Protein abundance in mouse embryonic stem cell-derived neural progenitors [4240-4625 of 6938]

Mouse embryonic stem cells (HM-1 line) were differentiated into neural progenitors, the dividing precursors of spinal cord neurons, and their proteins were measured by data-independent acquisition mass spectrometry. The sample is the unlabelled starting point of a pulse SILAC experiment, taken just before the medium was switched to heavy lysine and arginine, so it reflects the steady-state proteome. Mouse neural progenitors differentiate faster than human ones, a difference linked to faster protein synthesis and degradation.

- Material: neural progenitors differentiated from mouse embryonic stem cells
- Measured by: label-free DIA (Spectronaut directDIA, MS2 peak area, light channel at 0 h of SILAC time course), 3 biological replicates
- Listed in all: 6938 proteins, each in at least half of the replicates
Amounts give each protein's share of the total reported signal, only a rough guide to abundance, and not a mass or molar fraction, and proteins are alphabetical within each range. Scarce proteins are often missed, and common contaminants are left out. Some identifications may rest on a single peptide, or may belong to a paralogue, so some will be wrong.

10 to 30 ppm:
- Abcb10, ATP-binding cassette sub-family B member 10, mitochondrial [Q9JI39]
- Abhd12, Lysophosphatidylserine lipase ABHD12 [Q99LR1]
- Abhd16a, Phosphatidylserine lipase ABHD16A [Q9Z1Q2]
- Acap2, Arf-GAP with coiled-coil, ANK repeat and PH domain-containing protein 2 [Q6ZQK5]
- Acot8, Acyl-coenzyme A thioesterase 8 [P58137]
- Actr8, Actin-related protein 8 [Q8R2S9]
- Adnp2, Activity-dependent neuroprotector homeobox protein 2 [Q8CHC8]
- Aga, N(4)-(beta-N-acetylglucosaminyl)-L-asparaginase [Q64191]
- Agap3, Arf-GAP with GTPase, ANK repeat and PH domain-containing protein 3 [Q8VHH5]
- Airim, AFG2-interacting ribosome maturation factor [Q499E6]
- Akr1b7, Aldo-keto reductase family 1 member B7 [P21300]
- Akt2, RAC-beta serine/threonine-protein kinase [Q60823]
- Ambra1, Activating molecule in BECN1-regulated autophagy protein 1 [A2AH22]
- Anapc13, Anaphase-promoting complex subunit 13 [Q8R034]
- Ankmy2, Ankyrin repeat and MYND domain-containing protein 2 [Q3TPE9]
- Ankrd54, Ankyrin repeat domain-containing protein 54 [Q91WK7]
- Anks1a, Ankyrin repeat and SAM domain-containing protein 1A [P59672]
- Ap3b2, AP-3 complex subunit beta-2 [Q9JME5]
- Ap4s1, AP-4 complex subunit sigma-1 [Q9WVL1]
- Arb2a, Cotranscriptional regulator ARB2A [Q3TNH5]
- Arfgap3, ADP-ribosylation factor GTPase-activating protein 3 [Q9D8S3]
- As3mt, Arsenite methyltransferase [Q91WU5]
- Asap2, Arf-GAP with SH3 domain, ANK repeat and PH domain-containing protein 2 [Q7SIG6]
- Atn1, Atrophin-1 [O35126]
- Aup1, Lipid droplet-regulating VLDL assembly factor AUP1 [P70295]
- Bacc1, BPTF-associated chromatin complex component 1 [Q9DCT6]
- Baiap2, BAR/IMD domain-containing adapter protein 2 [Q8BKX1]
- Bcl10, B-cell lymphoma/leukemia 10 [Q9Z0H7]
- Bcl9, B-cell CLL/lymphoma 9 protein [Q9D219]
- Bdh1, D-beta-hydroxybutyrate dehydrogenase, mitochondrial [Q80XN0]
- Becn1, Beclin-1 [O88597]
- Bloc1s1, Biogenesis of lysosome-related organelles complex 1 subunit 1 [O55102]
- Bloc1s5, Biogenesis of lysosome-related organelles complex 1 subunit 5 [Q8R015]
- Brap, BRCA1-associated protein [Q99MP8]
- Brat1, Integrator complex assembly factor BRAT1 [Q8C3R1]
- Bud13, BUD13 homolog [Q8R149]
- Ca4, Carbonic anhydrase 4 [Q64444]
- Camk2b, Calcium/calmodulin-dependent protein kinase type II subunit beta [P28652]
- Camsap1, Calmodulin-regulated spectrin-associated protein 1 [A2AHC3]
- Capn1, Calpain-1 catalytic subunit [O35350]
- Cask, Peripheral plasma membrane protein CASK [O70589]
- Casp2, Caspase-2 [P29594]
- Ccdc51, Mitochondrial potassium channel [Q3URS9]
- Ccnt2, Cyclin-T2 [Q7TQK0]
- Ccz1, Vacuolar fusion protein CCZ1 homolog [Q8C1Y8]
- Cdc42ep4, Cdc42 effector protein 4 [Q9JM96]
- Cdk10, Cyclin-dependent kinase 10 [Q3UMM4]
- Cdk4, Cyclin-dependent kinase 4 [P30285]
- Cenpc, Centromere protein C [P49452]
- Cenpe, Centromere-associated protein E [Q6RT24]
- Cenpq, Centromere protein Q [Q9CPQ5]
- Cenpu, Centromere protein U [Q8C4M7]
- Cep250, Centrosome-associated protein CEP250 [Q60952]
- Cers6, Ceramide synthase 6 [Q8C172]
- Cfap36, Cilia- and flagella-associated protein 36 [Q8C6E0]
- Ciao1, Probable cytosolic iron-sulfur protein assembly protein CIAO1 [Q99KN2]
- Clcc1, Chloride channel CLIC-like protein 1 [Q99LI2]
- Cln5, Bis(monoacylglycero)phosphate synthase CLN5 [Q3UMW8]
- Cltb, Clathrin light chain B [Q6IRU5]
- Cnih4, Protein cornichon homolog 4 [Q9CX13]
- Cog1, Conserved oligomeric Golgi complex subunit 1 [Q9Z160]
- Cog6, Conserved oligomeric Golgi complex subunit 6 [Q8R3I3]
- Commd7, COMM domain-containing protein 7 [Q8BG94]
- Coq5, 2-methoxy-6-polyprenyl-1,4-benzoquinol methylase, mitochondrial [Q9CXI0]
- Coro1a, Coronin-1A [O89053]
- Cox10, Protoheme IX farnesyltransferase, mitochondrial [Q8CFY5]
- Cr1l, Complement component receptor 1-like protein [Q64735]
- Creb1, Cyclic AMP-responsive element-binding protein 1 [Q01147]
- Cript, Cysteine-rich PDZ-binding protein [O70333]
- Ctbs, Di-N-acetylchitobiase [Q8R242]
- Ctsb, Cathepsin B [P10605]
- Ctu1, Cytoplasmic tRNA 2-thiolation protein 1 [Q99J10]
- Cuedc1, CUE domain-containing protein 1 [Q8R3V6]
- Cuedc2, CUE domain-containing protein 2 [Q9CXX9]
- Cyb5r4, Cytochrome b5 reductase 4 [Q3TDX8]
- D2hgdh, D-2-hydroxyglutarate dehydrogenase, mitochondrial [Q8CIM3]
- Dbr1, Lariat debranching enzyme [Q923B1]
- Ddx55, ATP-dependent RNA helicase DDX55 [Q6ZPL9]
- Dennd10, DENN domain-containing protein 10 [Q9D8N2]
- Dgcr8, Microprocessor complex subunit DGCR8 [Q9EQM6]
- Dhx32, Putative pre-mRNA-splicing factor ATP-dependent RNA helicase DHX32 [Q8BZS9]
- Dnajc17, DnaJ homolog subfamily C member 17 [Q91WT4]
- Dnttip1, Deoxynucleotidyltransferase terminal-interacting protein 1 [Q99LB0]
- Dph2, 2-(3-amino-3-carboxypropyl)histidine synthase subunit 2 [Q9CR25]
- Dph7, Diphthine methyltransferase [Q9CYU6]
- Dus2, tRNA-dihydrouridine(20) synthase [NAD(P)+]-like [Q9D7B1]
- Dus3l, tRNA-dihydrouridine(47) synthase [NAD(P)(+)]-like [Q91XI1]
- Ears2, Nondiscriminating glutamyl-tRNA synthetase EARS2, mitochondrial [Q9CXJ1]
- Echdc2, Enoyl-CoA hydratase domain-containing protein 2, mitochondrial [Q3TLP5]
- Eif2ak2, Interferon-induced, double-stranded RNA-activated protein kinase [Q03963]
- Elavl2, ELAV-like protein 2 [Q60899]
- Endog, Endonuclease G, mitochondrial [O08600]
- Engase, Cytosolic endo-beta-N-acetylglucosaminidase [Q8BX80]
- Ep300, Histone acetyltransferase p300 [B2RWS6]
- Epm2aip1, EPM2A-interacting protein 1 [Q8VEH5]
- Eps15, Epidermal growth factor receptor substrate 15 [P42567]
- Ergic2, Endoplasmic reticulum-Golgi intermediate compartment protein 2 [Q9CR89]
- Erlec1, Endoplasmic reticulum lectin 1 [Q8VEH8]
- Erlin1, Erlin-1 [Q91X78]
- Ess2, Splicing factor ESS-2 homolog [O70279]
- Esyt1, Extended synaptotagmin-1 [Q3U7R1]
- Etv6, Transcription factor ETV6 [P97360]
- Ezhip, EZH inhibitory protein [B1B0V2]
- Fadd, FAS-associated death domain protein [Q61160]
- Fam234a, Protein FAM234A [Q8C0Z1]
- Fancd2, Fanconi anemia group D2 protein homolog [Q80V62]
- Fbxl20, F-box/LRR-repeat protein 20 [Q9CZV8]
- Fdx1, Adrenodoxin, mitochondrial [P46656]
- Flot1, Flotillin-1 [O08917]
- Fn1, Fibronectin [P11276]
- Fnbp1, Formin-binding protein 1 [Q80TY0]
- Focad, Focadhesin [A2AKG8]
- Fuca1, Tissue alpha-L-fucosidase [Q99LJ1]
- Gabpb2, GA-binding protein subunit beta-2 [P81069]
- Gcc2, GRIP and coiled-coil domain-containing protein 2 [Q8CHG3]
- Gk, Glycerol kinase [Q64516]
- Glb1, Beta-galactosidase [P23780]
- Gle1, mRNA export factor GLE1 [Q8R322]
- Gli1, Zinc finger protein GLI1 [P47806]
- Gmeb1, Glucocorticoid modulatory element-binding protein 1 [Q9JL60]
- Gnpnat1, Glucosamine 6-phosphate N-acetyltransferase [Q9JK38]
- Golga5, Golgin subfamily A member 5 [Q9QYE6]
- Golga7, Golgin subfamily A member 7 [Q91W53]
- Golim4, Golgi integral membrane protein 4 [Q8BXA1]
- Golph3l, Golgi phosphoprotein 3-like [Q8R088]
- Gosr1, Golgi SNAP receptor complex member 1 [O88630]
- Gosr2, Golgi SNAP receptor complex member 2 [O35166]
- Gpatch1, G patch domain-containing protein 1 [Q9DBM1]
- Gpatch11, G patch domain-containing protein 11 [Q3UFS4]
- Gpc4, Glypican-4 [P51655]
- Gprasp1, G-protein coupled receptor-associated sorting protein 1 [Q5U4C1]
- Grpel2, GrpE protein homolog 2, mitochondrial [O88396]
- Gtf2h5, General transcription factor IIH subunit 5 [Q8K2X8]
- Gys1, Glycogen [starch] synthase, muscle [Q9Z1E4]
- Haus1, HAUS augmin-like complex subunit 1 [Q8BHX1]
- Hdac3, Histone deacetylase 3 [O88895]
- Helz, Probable helicase with zinc finger domain [Q6DFV5]
- Hikeshi, Protein Hikeshi [Q9DD02]
- Hsdl2, Hydroxysteroid dehydrogenase-like protein 2 [Q2TPA8]
- Ibtk, Inhibitor of Bruton tyrosine kinase [Q6ZPR6]
- Ift52, Intraflagellar transport protein 52 homolog [Q62559]
- Igfbp5, Insulin-like growth factor-binding protein 5 [Q07079]
- Ikbkb, Inhibitor of nuclear factor kappa-B kinase subunit beta [O88351]
- Inpp5b, Type II inositol 1,4,5-trisphosphate 5-phosphatase [Q8K337]
- Irgq, Immunity-related GTPase family Q protein [Q8VIM9]
- Isca1, Iron-sulfur cluster assembly 1 homolog, mitochondrial [Q9D924]
- Itfg1, T-cell immunomodulatory protein [Q99KW9]
- Itfg2, KICSTOR complex protein ITFG2 [Q91WI7]
- Itpk1, Inositol-tetrakisphosphate 1-kinase [Q8BYN3]
- Jade3, Protein Jade-3 [Q6IE82]
- Kank2, KN motif and ankyrin repeat domain-containing protein 2 [Q8BX02]
- Katna1, Katanin p60 ATPase-containing subunit A1 [Q9WV86]
- Kdm2b, Lysine-specific demethylase 2B [Q6P1G2]
- Kdm4b, Lysine-specific demethylase 4B [Q91VY5]
- Kdm5a, Lysine-specific demethylase 5A [Q3UXZ9]
- Keap1, Kelch-like ECH-associated protein 1 [Q9Z2X8]
- Kif18b, Kinesin-like protein KIF18B [Q6PFD6]
- Kif3a, Kinesin-like protein KIF3A [P28741]
- Kifbp, KIF-binding protein [Q6ZPU9]
- Klhl9, Kelch-like protein 9 [Q6ZPT1]
- Lamtor2, Ragulator complex protein LAMTOR2 [Q9JHS3]
- Lcmt2, tRNA wybutosine-synthesizing protein 4 [Q8BYR1]
- Ldb1, LIM domain-binding protein 1 [P70662]
- Letmd1, LETM1 domain-containing protein 1 [Q924L1]
- Lgalsl, Galectin-related protein [Q8VED9]
- Lgmn, Legumain [O89017]
- Lipa, Lysosomal acid lipase/cholesteryl ester hydrolase [Q9Z0M5]
- Lxn, Latexin [P70202]
- Mad2l1bp, MAD2L1-binding protein [Q9DCX1]
- Madd, MAP kinase-activating death domain protein [Q80U28]
- Maf1, Repressor of RNA polymerase III transcription MAF1 homolog [Q9D0U6]
- Malsu1, Mitochondrial assembly of ribosomal large subunit protein 1 [Q9CWV0]
- Mapk8ip3, C-Jun-amino-terminal kinase-interacting protein 3 [Q9ESN9]
- Mapk9, Mitogen-activated protein kinase 9 [Q9WTU6]
- Mavs, Mitochondrial antiviral-signaling protein [Q8VCF0]
- Mcl1, Induced myeloid leukemia cell differentiation protein Mcl-1 homolog [P97287]
- Mcm10, Protein MCM10 homolog [Q0VBD2]
- Mcts2, Malignant T-cell-amplified sequence 2 [Q9CQ21]
- Me1, NADP-dependent malic enzyme [P06801]
- Mecp2, Methyl-CpG-binding protein 2 [Q9Z2D6]
- Mecr, Enoyl-[acyl-carrier-protein] reductase, mitochondrial [Q9DCS3]
- Med14, Mediator of RNA polymerase II transcription subunit 14 [A2ABV5]
- Med19, Mediator of RNA polymerase II transcription subunit 19 [Q8C1S0]
- Med21, Mediator of RNA polymerase II transcription subunit 21 [Q9CQ39]
- Med28, Mediator of RNA polymerase II transcription subunit 28 [Q920D3]
- Med30, Mediator of RNA polymerase II transcription subunit 30 [Q9CQI9]
- Med4, Mediator of RNA polymerase II transcription subunit 4 [Q9CQA5]
- Med8, Mediator of RNA polymerase II transcription subunit 8 [Q9D7W5]
- Med9, Mediator of RNA polymerase II transcription subunit 9 [Q8VCS6]
- Metap2, Methionine aminopeptidase 2 [O08663]
- Mettl21A, Protein N-lysine methyltransferase METTL21A [Q9CQL0]
- Mgst1, Microsomal glutathione S-transferase 1 [Q91VS7]
- Mios, GATOR2 complex protein MIOS [Q8VE19]
- Mmgt2, Membrane magnesium transporter 2 [Q8R3L0]
- Mocs2, Molybdopterin synthase sulfur carrier subunit [Q9Z224]
- Mpdz, Multiple PDZ domain protein [Q8VBX6]
- Mprip, Myosin phosphatase Rho-interacting protein [P97434]
- Mrpl14, Large ribosomal subunit protein uL14m [Q9D1I6]
- Mrpl32, Large ribosomal subunit protein bL32m [Q9DCI9]
- Mrpl54, Large ribosomal subunit protein mL54 [Q9CPW3]
- Mrrf, Ribosome-recycling factor, mitochondrial [Q9D6S7]
- Mrtfb, Myocardin-related transcription factor B [P59759]
- Msl1, Male-specific lethal 1 homolog [Q6PDM1]
- Mtco1, Cytochrome c oxidase subunit 1 [P00397]
- Mtmr4, Phosphatidylinositol-3,5-bisphosphate 3-phosphatase MTMR4 [Q91XS1]
- Mtmr7, Phosphatidylinositol-3-phosphate phosphatase MTMR7 [Q9Z2C9]
- Mtnd1, NADH-ubiquinone oxidoreductase chain 1 [P03888]
- Mutyh, Adenine DNA glycosylase [Q99P21]
- Mvb12a, Multivesicular body subunit 12A [Q78HU3]
- Mzt2, Mitotic-spindle organizing protein 2 [Q9CQ25]
- Naa38, N-alpha-acetyltransferase 38, NatC auxiliary subunit [Q9D2U5]
- Naf1, H/ACA ribonucleoprotein complex non-core subunit NAF1 [Q3UMQ8]
- Ncaph2, Condensin-2 complex subunit H2 [Q8BSP2]
- Ndufaf4, NADH dehydrogenase [ubiquinone] 1 alpha subcomplex assembly factor 4 [Q9D1H6]
- Nemp1, Nuclear envelope integral membrane protein 1 [Q6ZQE4]
- Niban2, Protein Niban 2 [Q8R1F1]
- Nid2, Nidogen-2 [O88322]
- Nol12, Nucleolar protein 12 [Q8BG17]
- Npepl1, Probable aminopeptidase NPEPL1 [Q6NSR8]
- Nsd3, Histone-lysine N-methyltransferase NSD3 [Q6P2L6]
- Nudt1, Oxidized purine nucleoside triphosphate hydrolase [P53368]
- Nufip1, FMR1-interacting protein NUFIP1 [Q9QXX8]
- Olig2, Oligodendrocyte transcription factor 2 [Q9EQW6]
- Otulin, Ubiquitin thioesterase otulin [Q3UCV8]
- Pagr1a, PAXIP1-associated glutamate-rich protein 1A [Q99L02]
- Pbx1, Pre-B-cell leukemia transcription factor 1 [P41778]
- Pcbd2, Pterin-4-alpha-carbinolamine dehydratase 2 [Q9CZL5]
- Pcmtd2, Protein-L-isoaspartate O-methyltransferase domain-containing protein 2 [Q8BHD8]
- Pdpk1, 3-phosphoinositide-dependent protein kinase 1 [Q9Z2A0]
- Pdrg1, p53 and DNA damage-regulated protein 1 [P59048]
- Pdzd11, PDZ domain-containing protein 11 [Q9CZG9]
- Peli2, E3 ubiquitin-protein ligase pellino homolog 2 [Q8BST6]
- Pet117, Protein PET117 homolog, mitochondrial [P0DJF2]
- Pex3, Peroxisomal biogenesis factor 3 [Q9QXY9]
- Pfkfb4, 6-phosphofructo-2-kinase/fructose-2,6-bisphosphatase 4 [Q6DTY7]
- Pgap3, GPI-specific phospholipase A2-like PGAP3 [A2A559]
- Pgm2l1, Glucose 1,6-bisphosphate synthase [Q8CAA7]
- Pgs1, CDP-diacylglycerol--glycerol-3-phosphate 3-phosphatidyltransferase, mitochondrial [Q8BHF7]
- Pias2, E3 SUMO-protein ligase PIAS2 [Q8C5D8]
- Pik3r1, Phosphatidylinositol 3-kinase regulatory subunit alpha [P26450]
- Pir, Pirin [Q9D711]
- Plcl2, Inactive phospholipase C-like protein 2 [Q8K394]
- Plekha1, Pleckstrin homology domain-containing family A member 1 [Q8BUL6]
- Plekha8, Pleckstrin homology domain-containing family A member 8 [Q80W71]
- Podxl, Podocalyxin [Q9R0M4]
- Polr3f, DNA-directed RNA polymerase III subunit RPC6 [Q921X6]
- Polr3g, DNA-directed RNA polymerase III subunit RPC7 [Q6NXY9]
- Ppfibp1, Liprin-beta-1 [Q8C8U0]
- Ppp1r35, Protein phosphatase 1 regulatory subunit 35 [Q9D8C8]
- Ppp3cb, Serine/threonine-protein phosphatase 2B catalytic subunit beta isoform [P48453]
- Prrc1, Protein PRRC1 [Q3UPH1]
- Psen1, Presenilin-1 [P49769]
- Psmd10, 26S proteasome non-ATPase regulatory subunit 10 [Q9Z2X2]
- Psmg4, Proteasome assembly chaperone 4 [P0C7N9]
- Pstk, L-seryl-tRNA(Sec) kinase [Q8BP74]
- Ptpmt1, Phosphatidylglycerophosphatase and protein-tyrosine phosphatase 1 [Q66GT5]
- Pura, Transcriptional activator protein Pur-alpha [P42669]
- Q91V76, Ester hydrolase C11orf54 homolog
- Q9CRC3, UPF0235 protein C15orf40 homolog
- R3hcc1, R3H and coiled-coil domain-containing protein 1 [Q8BSI6]
- Rab13, Ras-related protein Rab-13 [Q9DD03]
- Rab33b, Ras-related protein Rab-33B [O35963]
- Rab3ip, Rab-3A-interacting protein [Q68EF0]
- Rad51, DNA repair protein RAD51 homolog 1 [Q08297]
- Rai1, Retinoic acid-induced protein 1 [Q61818]
- Rap2a, Ras-related protein Rap-2a [Q80ZJ1]
- Rbl1, Retinoblastoma-like protein 1 [Q64701]
- Rbm38, RNA-binding protein 38 [Q62176]
- Rbms2, RNA-binding motif, single-stranded-interacting protein 2 [Q8VC70]
- Rce1, CAAX prenyl protease 2 [P57791]
- Rdh13, Retinol dehydrogenase 13 [Q8CEE7]
- Rer1, Protein RER1 [Q9CQU3]
- Rere, Arginine-glutamic acid dipeptide repeats protein [Q80TZ9]
- Retreg2, Reticulophagy regulator 2 [Q6NS82]
- Rflnb, Refilin-B [Q5SVD0]
- Rfx2, DNA-binding protein RFX2 [P48379]
- Rgs19, Regulator of G-protein signaling 19 [Q9CX84]
- Ripor1, Rho family-interacting cell polarization regulator 1 [Q68FE6]
- Rnf169, E3 ubiquitin-protein ligase RNF169 [E9Q7F2]
- Rnf25, E3 ubiquitin-protein ligase RNF25 [Q9QZR0]
- Rnpc3, RNA-binding region-containing protein 3 [Q3UZ01]
- Rock1, Rho-associated protein kinase 1 [P70335]
- Rogdi, Protein rogdi homolog [Q3TDK6]
- Rpp14, Ribonuclease P protein subunit p14 [Q9CQH8]
- Rraga, Ras-related GTP-binding protein A [Q80X95]
- Rras, Ras-related protein R-Ras [P10833]
- Rrp36, Ribosomal RNA processing protein 36 homolog [Q3UFY0]
- Rsrc1, Serine/Arginine-related protein 53 [Q9DBU6]
- Rxrb, Retinoic acid receptor RXR-beta [P28704]
- Samd1, Sterile alpha motif domain-containing protein 1 [D3YXK1]
- Sapcd2, Suppressor APC domain-containing protein 2 [Q9D818]
- Sbno1, Protein strawberry notch homolog 1 [Q689Z5]
- Scamp4, Secretory carrier-associated membrane protein 4 [Q9JKV5]
- Scarb1, Scavenger receptor class B member 1 [Q61009]
- Scly, Selenocysteine lyase [Q9JLI6]
- Sco2, Protein SCO2 homolog, mitochondrial [Q8VCL2]
- Sdc4, Syndecan-4 [O35988]
- Sdf2l1, Stromal cell-derived factor 2-like protein 1 [Q9ESP1]
- Sdhaf2, Succinate dehydrogenase assembly factor 2, mitochondrial [Q8C6I2]
- Septin10, Septin-10 [Q8C650]
- Sh2b1, SH2B adapter protein 1 [Q91ZM2]
- Sirpa, Tyrosine-protein phosphatase non-receptor type substrate 1 [P97797]
- Skp2, S-phase kinase-associated protein 2 [Q9Z0Z3]
- Skt, Sickle tail protein [A2AQ25]
- Slain2, SLAIN motif-containing protein 2 [Q8CI08]
- Slc1a5, Neutral amino acid transporter B(0) [P51912]
- Slc25a20, Mitochondrial carnitine/acylcarnitine carrier protein [Q9Z2Z6]
- Slc25a31, ADP/ATP translocase 4 [Q3V132]
- Smap2, Stromal membrane-associated protein 2 [Q7TN29]
- Smyd3, Histone-lysine N-methyltransferase SMYD3 [Q9CWR2]
- Snrnp27, U4/U6.U5 small nuclear ribonucleoprotein 27 kDa protein [Q8K194]
- Snx17, Sorting nexin-17 [Q8BVL3]
- Sorbs3, Vinexin [Q9R1Z8]
- Sp1, Transcription factor Sp1 [O89090]
- Spag5, Sperm-associated antigen 5 [Q7TME2]
- Spast, Spastin [Q9QYY8]
- Spty2d1, Protein SPT2 homolog [Q68FG3]
- Stard10, START domain-containing protein 10 [Q9JMD3]
- Stard7, StAR-related lipid transfer protein 7, mitochondrial [Q8R1R3]
- Steep1, STING ER exit protein [Q8VDP2]
- Stk38, Serine/threonine-protein kinase 38 [Q91VJ4]
- Stom, Stomatin [P54116]
- Strada, STE20-related kinase adapter protein alpha [Q3UUJ4]
- Stx4, Syntaxin-4 [P70452]
- Stxbp3, Syntaxin-binding protein 3 [Q60770]
- Syap1, Synapse-associated protein 1 [Q9D5V6]
- Synrg, Synergin gamma [Q5SV85]
- Tacc1, Transforming acidic coiled-coil-containing protein 1 [Q6Y685]
- Tacc2, Transforming acidic coiled-coil-containing protein 2 [Q9JJG0]
- Taf1, Transcription initiation factor TFIID subunit 1 [Q80UV9]
- Taf11, Transcription initiation factor TFIID subunit 11 [Q99JX1]
- Taf6l, TAF6-like RNA polymerase II p300/CBP-associated factor-associated factor 65 kDa subunit 6L [Q8R2K4]
- Tango6, Transport and Golgi organization protein 6 homolog [Q8C3S2]
- Tbc1d10a, TBC1 domain family member 10A [P58802]
- Tcf20, Transcription factor 20 [Q9EPQ8]
- Telo2, Telomere length regulation protein TEL2 homolog [Q9DC40]
- Terf2ip, Telomeric repeat-binding factor 2-interacting protein 1 [Q91VL8]
- Timm10b, Mitochondrial import inner membrane translocase subunit Tim10 B [Q9WV96]
- Timm23, Mitochondrial import inner membrane translocase subunit Tim23 [Q9WTQ8]
- Tlcd3a, TLC domain-containing protein 3A [Q5ND56]
- Tlk1, Serine/threonine-protein kinase tousled-like 1 [Q8C0V0]
- Tm9sf1, Transmembrane 9 superfamily member 1 [Q9DBU0]
- Tmx4, Thioredoxin-related transmembrane protein 4 [Q8C0L0]
- Tnfrsf10b, Tumor necrosis factor receptor superfamily member 10B [Q9QZM4]
- Tom1l1, TOM1-like protein 1 [Q923U0]
- Tor1aip2, Torsin-1A-interacting protein 2 [Q8BYU6]
- Tp53, Cellular tumor antigen p53 [P02340]
- Tpbg, Trophoblast glycoprotein [Q9Z0L0]
- Trappc12, Trafficking protein particle complex subunit 12 [Q8K2L8]
- Trappc6b, Trafficking protein particle complex subunit 6B [Q9D289]
- Trim2, Tripartite motif-containing protein 2 [Q9ESN6]
- Trim6, Tripartite motif-containing protein 6 [Q8BGE7]
- Ttc38, Tetratricopeptide repeat protein 38 [A3KMP2]
- Ttc9c, Tetratricopeptide repeat protein 9C [Q810A3]
- Tti1, TELO2-interacting protein 1 homolog [Q91V83]
- Tti2, TELO2-interacting protein 2 [Q8BGV4]
- Txnip, Thioredoxin-interacting protein [Q8BG60]
- Ubp1, Upstream-binding protein 1 [Q811S7]
- Ubr2, E3 ubiquitin-protein ligase UBR2 [Q6WKZ8]
- Ubr3, E3 ubiquitin-protein ligase UBR3 [Q5U430]
- Ufsp2, Ufm1-specific protease 2 [Q99K23]
- Uprt, Uracil phosphoribosyltransferase homolog [B1AVZ0]
- Use1, Vesicle transport protein USE1 [Q9CQ56]
- Usp34, Ubiquitin carboxyl-terminal hydrolase 34 [Q6ZQ93]
- Usp38, Ubiquitin carboxyl-terminal hydrolase 38 [Q8BW70]
- Utp23, rRNA-processing protein UTP23 homolog [Q9CX11]
- Vkorc1l1, Vitamin K epoxide reductase complex subunit 1-like protein 1 [Q6TEK5]
- Vps13c, Intermembrane lipid transfer protein VPS13C [Q8BX70]
- Vps33b, Vacuolar protein sorting-associated protein 33B [P59016]
- Wasf1, Actin-binding protein WASF1 [Q8R5H6]
- Wdr45b, WD repeat domain phosphoinositide-interacting protein 3 [Q9CR39]
- Wdr73, Integrator complex assembly factor WDR73 [Q9CWR1]
- Wdtc1, WD and tetratricopeptide repeats protein 1 [Q80ZK9]
- Wipf1, WAS/WASL-interacting protein family member 1 [Q8K1I7]
- Wwp2, NEDD4-like E3 ubiquitin-protein ligase WWP2 [Q9DBH0]
- Xxylt1, Xyloside xylosyltransferase 1 [Q3U4G3]
- Yif1b, Protein YIF1B [Q9CX30]
- Yipf6, Protein YIPF6 [Q8BR70]
- Yrdc, Threonylcarbamoyl-AMP synthase [Q3U5F4]
- Ythdc2, 3'-5' RNA helicase YTHDC2 [B2RR83]
- Zdhhc13, Palmitoyltransferase ZDHHC13 [Q9CWU2]
- Zfand1, AN1-type zinc finger protein 1 [Q8BFR6]
- Znf22, Zinc finger protein 22 [Q9ERU3]
- Znf771, Zinc finger protein 771 [Q8BJ90]
- Zscan21, Zinc finger and SCAN domain-containing protein 21 [Q07231]
- Zyg11b, Protein zyg-11 homolog B [Q3UFS0]